# Toxoplasma gondii TGGT1_236970 (SWI2/SNF2-containing PHD finger protein)

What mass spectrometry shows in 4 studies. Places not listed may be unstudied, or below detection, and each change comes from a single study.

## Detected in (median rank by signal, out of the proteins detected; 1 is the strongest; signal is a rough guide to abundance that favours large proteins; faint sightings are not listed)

tachyzoites: no. 730 of 4400 (3 studies, 280 to 1200)
cultured cells: no. 1100 of 2600 (1 study)

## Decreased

Toxoplasma gondii GT1 tachyzoites purified from infected human foreskin fibroblast cultures | iron depletion (deferoxamine) vs control | 1.6x (n=3)